Plasmodium falciparum MAL3P3.19 Large ribosomal subunit protein P2

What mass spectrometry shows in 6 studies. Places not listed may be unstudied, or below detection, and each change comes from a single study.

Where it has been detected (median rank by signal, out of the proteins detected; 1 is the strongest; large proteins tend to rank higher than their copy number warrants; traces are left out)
  asexual blood stage (Plasmodium falciparum with Homo sapiens)  #110 of 5900 (1 study)
  cultured cells  #280 of 3800 (2 studies, 98 to 470)
  ookinetes  #480 of 1400 (1 study)
  gametocytes  #1400 of 3300 (2 studies, 180 to 2700)

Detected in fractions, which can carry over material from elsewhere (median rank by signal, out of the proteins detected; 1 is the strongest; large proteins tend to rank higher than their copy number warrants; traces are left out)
  gametocytes, 45-60% sucrose fraction  #160 of 1700 (1 study)
  gametocytes, 35-45% sucrose fraction  #200 of 1700 (1 study)
  gametocytes, 25-35% sucrose fraction  #280 of 1600 (1 study)